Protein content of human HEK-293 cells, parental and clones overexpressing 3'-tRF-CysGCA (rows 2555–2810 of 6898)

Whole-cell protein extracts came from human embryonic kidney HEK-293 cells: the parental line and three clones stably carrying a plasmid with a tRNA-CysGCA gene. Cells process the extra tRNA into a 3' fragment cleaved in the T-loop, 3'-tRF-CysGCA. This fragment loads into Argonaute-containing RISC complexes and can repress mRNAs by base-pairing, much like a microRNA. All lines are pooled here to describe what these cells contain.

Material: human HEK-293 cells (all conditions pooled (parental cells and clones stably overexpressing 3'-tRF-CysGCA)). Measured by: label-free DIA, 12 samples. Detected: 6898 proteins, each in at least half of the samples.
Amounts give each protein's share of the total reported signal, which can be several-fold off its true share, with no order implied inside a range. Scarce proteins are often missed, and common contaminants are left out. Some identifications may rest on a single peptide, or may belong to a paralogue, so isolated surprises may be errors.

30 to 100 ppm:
{"symbol": "AASDHPPT", "protein": "L-aminoadipate-semialdehyde dehydrogenase-phosphopantetheinyl transferase"}
{"symbol": "AATF", "protein": "Protein AATF"}
{"symbol": "ABCD3", "protein": "ATP-binding cassette sub-family D member 3"}
{"symbol": "ABR", "protein": "Active breakpoint cluster region-related protein"}
{"symbol": "ABRAXAS2", "protein": "BRISC complex subunit Abraxas 2"}
{"symbol": "ACOT13", "protein": "Acyl-coenzyme A thioesterase 13"}
{"symbol": "AGA", "protein": "N(4)-(beta-N-acetylglucosaminyl)-L-asparaginase"}
{"symbol": "ALDH1A3/ALDH1A2", "protein": "Retinaldehyde dehydrogenase 3"}
{"symbol": "AMPD2", "protein": "AMP deaminase 2"}
{"symbol": "ANKHD1", "protein": "Ankyrin repeat and KH domain-containing protein 1"}
{"symbol": "APPL2", "protein": "DCC-interacting protein 13-beta"}
{"symbol": "ARHGEF18", "protein": "Rho guanine nucleotide exchange factor 18"}
{"symbol": "ARID3B", "protein": "AT-rich interactive domain-containing protein 3B"}
{"symbol": "ARMT1", "protein": "Damage-control phosphatase ARMT1"}
{"symbol": "ASS1", "protein": "Argininosuccinate synthase"}
{"symbol": "ATG16L1", "protein": "Autophagy-related protein 16-1"}
{"symbol": "BAG2", "protein": "BAG family molecular chaperone regulator 2"}
{"symbol": "BCAS2", "protein": "Pre-mRNA-splicing factor SPF27"}
{"symbol": "BID", "protein": "BH3-interacting domain death agonist"}
{"symbol": "BIRC6", "protein": "Dual E2 ubiquitin-conjugating enzyme/E3 ubiquitin-protein ligase BIRC6"}
{"symbol": "CAMK2G/CAMK2D/CAMK2B", "protein": "Calcium/calmodulin-dependent protein kinase type II subunit gamma"}
{"symbol": "CASK", "protein": "Peripheral plasma membrane protein CASK"}
{"symbol": "CASP8", "protein": "Caspase-8"}
{"symbol": "CCDC6", "protein": "Coiled-coil domain-containing protein 6"}
{"symbol": "CD9", "protein": "CD9 antigen"}
{"symbol": "CDC123", "protein": "Translation initiation factor eIF2 assembly protein"}
{"symbol": "CDC34/UBE2R2", "protein": "Ubiquitin-conjugating enzyme E2 R1"}
{"symbol": "CELF2", "protein": "CUGBP Elav-like family member 2"}
{"symbol": "CHMP1A", "protein": "Charged multivesicular body protein 1a"}
{"symbol": "CHMP4A", "protein": "Charged multivesicular body protein 4a"}
{"symbol": "CHP1", "protein": "Calcineurin B homologous protein 1"}
{"symbol": "CISD1", "protein": "CDGSH iron-sulfur domain-containing protein 1"}
{"symbol": "CLASP1", "protein": "CLIP-associating protein 1"}
{"symbol": "CLPTM1L", "protein": "Lipid scramblase CLPTM1L"}
{"symbol": "CNN2", "protein": "Calponin-2"}
{"symbol": "CPSF3", "protein": "Cleavage and polyadenylation specificity factor subunit 3"}
{"symbol": "CPT2", "protein": "Carnitine O-palmitoyltransferase 2, mitochondrial"}
{"symbol": "CREG1", "protein": "Protein CREG1"}
{"symbol": "CRYZ", "protein": "Quinone oxidoreductase"}
{"symbol": "CSNK1A1/CSNK1A1L", "protein": "Casein kinase I isoform alpha"}
{"symbol": "CSRP1", "protein": "Cysteine and glycine-rich protein 1"}
{"symbol": "CTNNB1", "protein": "Catenin beta-1"}
{"symbol": "CWC15", "protein": "Spliceosome-associated protein CWC15 homolog"}
{"symbol": "CYFIP2/CYFIP1", "protein": "Cytoplasmic FMR1-interacting protein 2"}
{"symbol": "DACH1", "protein": "Dachshund homolog 1"}
{"symbol": "DDAH1", "protein": "N(G),N(G)-dimethylarginine dimethylaminohydrolase 1"}
{"symbol": "DDX20", "protein": "Probable ATP-dependent RNA helicase DDX20"}
{"symbol": "DDX41", "protein": "Probable ATP-dependent RNA helicase DDX41"}
{"symbol": "DERA", "protein": "Deoxyribose-phosphate aldolase"}
{"symbol": "DHX38", "protein": "Pre-mRNA-splicing factor ATP-dependent RNA helicase PRP16"}
{"symbol": "DNAAF5", "protein": "Dynein axonemal assembly factor 5"}
{"symbol": "DNAJC11", "protein": "DnaJ homolog subfamily C member 11"}
{"symbol": "DNAJC2", "protein": "DnaJ homolog subfamily C member 2"}
{"symbol": "DNAJC21", "protein": "DnaJ homolog subfamily C member 21"}
{"symbol": "DNAJC3", "protein": "DnaJ homolog subfamily C member 3"}
{"symbol": "DOCK6", "protein": "Dedicator of cytokinesis protein 6"}
{"symbol": "DOCK7", "protein": "Dedicator of cytokinesis protein 7"}
{"symbol": "DPM3", "protein": "Dolichol-phosphate mannosyltransferase subunit 3"}
{"symbol": "DST", "protein": "Dystonin"}
{"symbol": "DTYMK", "protein": "Thymidylate kinase"}
{"symbol": "ECD", "protein": "Protein ecdysoneless homolog"}
{"symbol": "EIF4ENIF1", "protein": "Eukaryotic translation initiation factor 4E transporter"}
{"symbol": "ELMOD2", "protein": "ELMO domain-containing protein 2"}
{"symbol": "EMC9", "protein": "ER membrane protein complex subunit 9"}
{"symbol": "EML1", "protein": "Echinoderm microtubule-associated protein-like 1"}
{"symbol": "EPS15L1", "protein": "Epidermal growth factor receptor substrate 15-like 1"}
{"symbol": "ETFDH", "protein": "Electron transfer flavoprotein-ubiquinone oxidoreductase, mitochondrial"}
{"symbol": "EXOC7", "protein": "Exocyst complex component 7"}
{"symbol": "EXOC8", "protein": "Exocyst complex component 8"}
{"symbol": "FAM228A", "protein": "Protein FAM228A"}
{"symbol": "FARP1", "protein": "FERM, ARHGEF and pleckstrin domain-containing protein 1"}
{"symbol": "FIBP", "protein": "Acidic fibroblast growth factor intracellular-binding protein"}
{"symbol": "FN3KRP", "protein": "Ketosamine-3-kinase"}
{"symbol": "FNBP4", "protein": "Formin-binding protein 4"}
{"symbol": "FTO", "protein": "Alpha-ketoglutarate-dependent dioxygenase FTO"}
{"symbol": "GBF1", "protein": "Golgi-specific brefeldin A-resistance guanine nucleotide exchange factor 1"}
{"symbol": "GFM1", "protein": "Elongation factor G, mitochondrial"}
{"symbol": "GFM2", "protein": "Ribosome-releasing factor 2, mitochondrial"}
{"symbol": "GHITM", "protein": "Growth hormone-inducible transmembrane protein"}
{"symbol": "GMNN", "protein": "Geminin"}
{"symbol": "GOSR2", "protein": "Golgi SNAP receptor complex member 2"}
{"symbol": "GPAA1", "protein": "GPI-anchor transamidase component GPAA1"}
{"symbol": "GPX1", "protein": "Glutathione peroxidase 1"}
{"symbol": "GRHPR", "protein": "Glyoxylate reductase/hydroxypyruvate reductase"}
{"symbol": "GTF3C2", "protein": "General transcription factor 3C polypeptide 2"}
{"symbol": "GTPBP4", "protein": "GTP-binding protein 4"}
{"symbol": "GTSE1", "protein": "G2 and S phase-expressed protein 1"}
{"symbol": "GUF1", "protein": "Translation factor GUF1, mitochondrial"}
{"symbol": "HAUS7", "protein": "HAUS augmin-like complex subunit 7"}
{"symbol": "HEATR3", "protein": "HEAT repeat-containing protein 3"}
{"symbol": "HECTD3", "protein": "E3 ubiquitin-protein ligase HECTD3"}
{"symbol": "HLA-F/HLA-C/HLA-H/…", "protein": "HLA class I histocompatibility antigen, alpha chain F"}
{"symbol": "HMBS", "protein": "Porphobilinogen deaminase"}
{"symbol": "HOXA10", "protein": "Homeobox protein Hox-A10"}
{"symbol": "HSPA2", "protein": "Heat shock-related 70 kDa protein 2"}
{"symbol": "HTT", "protein": "Huntingtin"}
{"symbol": "HYPK", "protein": "Huntingtin-interacting protein K"}
{"symbol": "ICE1", "protein": "Little elongation complex subunit 1"}
{"symbol": "IMP3", "protein": "U3 small nucleolar ribonucleoprotein protein IMP3"}
{"symbol": "IMPDH1", "protein": "Inosine-5'-monophosphate dehydrogenase 1"}
{"symbol": "IQCB1", "protein": "IQ calmodulin-binding motif-containing protein 1"}
{"symbol": "IRF2BP1", "protein": "Interferon regulatory factor 2-binding protein 1"}
{"symbol": "IRF2BPL", "protein": "Probable E3 ubiquitin-protein ligase IRF2BPL"}
{"symbol": "ITPA", "protein": "Inosine triphosphate pyrophosphatase"}
{"symbol": "IVNS1ABP", "protein": "Influenza virus NS1A-binding protein"}
{"symbol": "JPT2", "protein": "Jupiter microtubule associated homolog 2"}
{"symbol": "KDELR1", "protein": "ER lumen protein-retaining receptor 1"}
{"symbol": "KIF22", "protein": "Kinesin-like protein KIF22"}
{"symbol": "KIF23", "protein": "Kinesin-like protein KIF23"}
{"symbol": "KIF4A/KIF4B", "protein": "Chromosome-associated kinesin KIF4A"}
{"symbol": "LCLAT1", "protein": "Lysocardiolipin acyltransferase 1"}
{"symbol": "LEMD2", "protein": "LEM domain-containing protein 2"}
{"symbol": "LIN28B", "protein": "Protein lin-28 homolog B"}
{"symbol": "LMF2", "protein": "Lipase maturation factor 2"}
{"symbol": "LRCH2", "protein": "Leucine-rich repeat and calponin homology domain-containing protein 2"}
{"symbol": "LRRK1", "protein": "Leucine-rich repeat serine/threonine-protein kinase 1"}
{"symbol": "LZTFL1", "protein": "Leucine zipper transcription factor-like protein 1"}
{"symbol": "MACROD1", "protein": "ADP-ribose glycohydrolase MACROD1"}
{"symbol": "MAGT1", "protein": "Dolichyl-diphosphooligosaccharide--protein glycosyltransferase subunit MAGT1"}
{"symbol": "MAIP1", "protein": "m-AAA protease-interacting protein 1, mitochondrial"}
{"symbol": "MAN2A1", "protein": "Alpha-mannosidase 2"}
{"symbol": "MBD3", "protein": "Methyl-CpG-binding domain protein 3"}
{"symbol": "MBNL2/MBNL1", "protein": "Muscleblind-like protein 2"}
{"symbol": "MDN1", "protein": "Midasin"}
{"symbol": "MFN2", "protein": "Mitofusin-2"}
{"symbol": "MINDY3", "protein": "Ubiquitin carboxyl-terminal hydrolase MINDY-3"}
{"symbol": "MKLN1", "protein": "Muskelin"}
{"symbol": "MMAB", "protein": "Corrinoid adenosyltransferase MMAB"}
{"symbol": "MMS22L", "protein": "Protein MMS22-like"}
{"symbol": "MRPL23", "protein": "Large ribosomal subunit protein uL23m"}
{"symbol": "MRPL41", "protein": "Large ribosomal subunit protein mL41"}
{"symbol": "MRPL43", "protein": "Large ribosomal subunit protein mL43"}
{"symbol": "MRPL46", "protein": "Large ribosomal subunit protein mL46"}
{"symbol": "MRPS21", "protein": "Small ribosomal subunit protein bS21m"}
{"symbol": "MRPS22", "protein": "Small ribosomal subunit protein mS22"}
{"symbol": "MRPS24", "protein": "Small ribosomal subunit protein uS3m"}
{"symbol": "MT-ND6", "protein": "NADH-ubiquinone oxidoreductase chain 6"}
{"symbol": "MTOR", "protein": "Serine/threonine-protein kinase mTOR"}
{"symbol": "MTPAP", "protein": "Poly(A) RNA polymerase, mitochondrial"}
{"symbol": "MYO18A", "protein": "Unconventional myosin-XVIIIa"}
{"symbol": "NAA30", "protein": "N-alpha-acetyltransferase 30"}
{"symbol": "NAPRT", "protein": "Nicotinate phosphoribosyltransferase"}
{"symbol": "NCBP3", "protein": "Nuclear cap-binding protein subunit 3"}
{"symbol": "NDRG2", "protein": "Protein NDRG2"}
{"symbol": "NDUFA5", "protein": "NADH dehydrogenase [ubiquinone] 1 alpha subcomplex subunit 5"}
{"symbol": "NDUFAF4", "protein": "NADH dehydrogenase [ubiquinone] 1 alpha subcomplex assembly factor 4"}
{"symbol": "NELFCD", "protein": "Negative elongation factor C/D"}
{"symbol": "NFYB", "protein": "Nuclear transcription factor Y subunit beta"}
{"symbol": "NIF3L1", "protein": "NIF3-like protein 1"}
{"symbol": "NMD3", "protein": "60S ribosomal export protein NMD3"}
{"symbol": "NOC4L", "protein": "Nucleolar complex protein 4 homolog"}
{"symbol": "NOLC1", "protein": "Nucleolar and coiled-body phosphoprotein 1"}
{"symbol": "NPC1", "protein": "NPC intracellular cholesterol transporter 1"}
{"symbol": "NUDT1", "protein": "Oxidized purine nucleoside triphosphate hydrolase"}
{"symbol": "NUP160", "protein": "Nuclear pore complex protein Nup160"}
{"symbol": "NUP35", "protein": "Nucleoporin NUP35"}
{"symbol": "NXF1", "protein": "Nuclear RNA export factor 1"}
{"symbol": "OGFOD1", "protein": "Prolyl 3-hydroxylase OGFOD1"}
{"symbol": "OS9", "protein": "Protein OS-9"}
{"symbol": "OSBPL9", "protein": "Oxysterol-binding protein-related protein 9"}
{"symbol": "PANK4", "protein": "4'-phosphopantetheine phosphatase"}
{"symbol": "PARN", "protein": "Poly(A)-specific ribonuclease PARN"}
{"symbol": "PBRM1", "protein": "Protein polybromo-1"}
{"symbol": "PDXDC1/PDXDC2P", "protein": "Pyridoxal-dependent decarboxylase domain-containing protein 1"}
{"symbol": "PHC2", "protein": "Polyhomeotic-like protein 2"}
{"symbol": "PHPT1", "protein": "14 kDa phosphohistidine phosphatase"}
{"symbol": "PIGT", "protein": "GPI-anchor transamidase component PIGT"}
{"symbol": "PIP4K2C", "protein": "Phosphatidylinositol 5-phosphate 4-kinase type-2 gamma"}
{"symbol": "PLGRKT", "protein": "Plasminogen receptor (KT)"}
{"symbol": "PM20D2", "protein": "Xaa-Arg dipeptidase"}
{"symbol": "PMPCB", "protein": "Mitochondrial-processing peptidase subunit beta"}
{"symbol": "POLA1", "protein": "DNA polymerase alpha catalytic subunit"}
{"symbol": "POLE", "protein": "DNA polymerase epsilon catalytic subunit A"}
{"symbol": "POLR2E", "protein": "DNA-directed RNA polymerases I, II, and III subunit RPABC1"}
{"symbol": "POP1", "protein": "Ribonucleases P/MRP protein subunit POP1"}
{"symbol": "POU3F2", "protein": "POU domain, class 3, transcription factor 2"}
{"symbol": "PPP1R7", "protein": "Protein phosphatase 1 regulatory subunit 7"}
{"symbol": "PRIM1", "protein": "DNA primase small subunit"}
{"symbol": "PRIM2", "protein": "DNA primase large subunit"}
{"symbol": "PRKAA1/PRKAA2", "protein": "5'-AMP-activated protein kinase catalytic subunit alpha-1"}
{"symbol": "PRKAG2/PRKAG1", "protein": "5'-AMP-activated protein kinase subunit gamma-2"}
{"symbol": "PRP4K", "protein": "Serine/threonine-protein kinase PRP4 homolog"}
{"symbol": "PSEN1/PSEN2", "protein": "Presenilin-1"}
{"symbol": "PSMD5", "protein": "26S proteasome non-ATPase regulatory subunit 5"}
{"symbol": "PSME4", "protein": "Proteasome activator complex subunit 4"}
{"symbol": "PTGFRN", "protein": "Prostaglandin F2 receptor negative regulator"}
{"symbol": "PTPN9", "protein": "Tyrosine-protein phosphatase non-receptor type 9"}
{"symbol": "PUM2/PUM1", "protein": "Pumilio homolog 2"}
{"symbol": "PWP2", "protein": "Periodic tryptophan protein 2 homolog"}
{"symbol": "RAB5B", "protein": "Ras-related protein Rab-5B"}
{"symbol": "REPS1", "protein": "RalBP1-associated Eps domain-containing protein 1"}
{"symbol": "RESF1", "protein": "Retroelement silencing factor 1"}
{"symbol": "RIC8A", "protein": "Chaperone Ric-8A"}
{"symbol": "RIMOC1", "protein": "RAB7A-interacting MON1-CCZ1 complex subunit 1"}
{"symbol": "RRAGB/RRAGA", "protein": "Ras-related GTP-binding protein B"}
{"symbol": "RSL1D1", "protein": "Ribosomal L1 domain-containing protein 1"}
{"symbol": "SCO2", "protein": "Protein SCO2 homolog, mitochondrial"}
{"symbol": "SDCBP", "protein": "Syntenin-1"}
{"symbol": "SEC24A", "protein": "Protein transport protein Sec24A"}
{"symbol": "SEC24B", "protein": "Protein transport protein Sec24B"}
{"symbol": "SECISBP2", "protein": "Selenocysteine insertion sequence-binding protein 2"}
{"symbol": "SELENBP1", "protein": "Methanethiol oxidase"}
{"symbol": "SELENOI", "protein": "Ethanolaminephosphotransferase 1"}
{"symbol": "SIGMAR1", "protein": "Sigma non-opioid intracellular receptor 1"}
{"symbol": "SLC7A1", "protein": "High affinity cationic amino acid transporter 1"}
{"symbol": "SMAD9/SMAD1/SMAD2/…", "protein": "Mothers against decapentaplegic homolog 9"}
{"symbol": "SMARCD1", "protein": "SWI/SNF-related matrix-associated actin-dependent regulator of chromatin subfamily D member 1"}
{"symbol": "SMNDC1", "protein": "Survival of motor neuron-related-splicing factor 30"}
{"symbol": "SNX17", "protein": "Sorting nexin-17"}
{"symbol": "SNX27", "protein": "Sorting nexin-27"}
{"symbol": "SPIN1", "protein": "Spindlin-1"}
{"symbol": "SPNS1", "protein": "Protein spinster homolog 1"}
{"symbol": "SPPL2A", "protein": "Signal peptide peptidase-like 2A"}
{"symbol": "STX10", "protein": "Syntaxin-10"}
{"symbol": "SUDS3", "protein": "Sin3 histone deacetylase corepressor complex component SDS3"}
{"symbol": "TAOK1", "protein": "Serine/threonine-protein kinase TAO1"}
{"symbol": "TBC1D15", "protein": "TBC1 domain family member 15"}
{"symbol": "TBC1D24", "protein": "TBC1 domain family member 24"}
{"symbol": "TCF20", "protein": "Transcription factor 20"}
{"symbol": "TFB2M", "protein": "Dimethyladenosine transferase 2, mitochondrial"}
{"symbol": "THOP1", "protein": "Thimet oligopeptidase"}
{"symbol": "TM7SF2", "protein": "Delta(14)-sterol reductase TM7SF2"}
{"symbol": "TMEM106B", "protein": "Transmembrane protein 106B"}
{"symbol": "TMEM167A", "protein": "Protein kish-A"}
{"symbol": "TMOD3", "protein": "Tropomodulin-3"}
{"symbol": "TMX2", "protein": "Thioredoxin-related transmembrane protein 2"}
{"symbol": "TMX4", "protein": "Thioredoxin-related transmembrane protein 4"}
{"symbol": "TOR1A", "protein": "Torsin-1A"}
{"symbol": "TOX4", "protein": "TOX high mobility group box family member 4"}
{"symbol": "TPD52", "protein": "Tumor protein D52"}
{"symbol": "TRAPPC4", "protein": "Trafficking protein particle complex subunit 4"}
{"symbol": "TRAPPC5", "protein": "Trafficking protein particle complex subunit 5"}
{"symbol": "TRIM33", "protein": "E3 ubiquitin-protein ligase TRIM33"}
{"symbol": "TRMT1", "protein": "tRNA (guanine(26)-N(2))-dimethyltransferase"}
{"symbol": "TSG101", "protein": "Tumor susceptibility gene 101 protein"}
{"symbol": "TSPAN6", "protein": "Tetraspanin-6"}
{"symbol": "TSR2", "protein": "Pre-rRNA-processing protein TSR2 homolog"}
{"symbol": "TUBGCP2", "protein": "Gamma-tubulin complex component 2"}
{"symbol": "UBAP2", "protein": "Ubiquitin-associated protein 2"}
{"symbol": "UBE4A", "protein": "Ubiquitin conjugation factor E4 A"}
{"symbol": "UBL4A", "protein": "Ubiquitin-like protein 4A"}
{"symbol": "UBL5", "protein": "Ubiquitin-like protein 5"}
{"symbol": "UBXN7", "protein": "UBX domain-containing protein 7"}
{"symbol": "UCK2", "protein": "Uridine-cytidine kinase 2"}
{"symbol": "UGT8", "protein": "2-hydroxyacylsphingosine 1-beta-galactosyltransferase"}
{"symbol": "URM1", "protein": "Ubiquitin-related modifier 1"}
{"symbol": "UTP15", "protein": "U3 small nucleolar RNA-associated protein 15 homolog"}
{"symbol": "VPS41", "protein": "Vacuolar protein sorting-associated protein 41 homolog"}
{"symbol": "WNK1", "protein": "Serine/threonine-protein kinase WNK1"}
{"symbol": "WNK4/WNK2/WNK1", "protein": "Serine/threonine-protein kinase WNK4"}
{"symbol": "YME1L1", "protein": "ATP-dependent zinc metalloprotease YME1L1"}
{"symbol": "YY2/YY1", "protein": "Transcription factor YY2"}
{"symbol": "ZC3H15", "protein": "Zinc finger CCCH domain-containing protein 15"}
{"symbol": "ZC3H18", "protein": "Zinc finger CCCH domain-containing protein 18"}
{"symbol": "ZC3H8", "protein": "Zinc finger CCCH domain-containing protein 8"}
{"symbol": "ZCCHC3", "protein": "Zinc finger CCHC domain-containing protein 3"}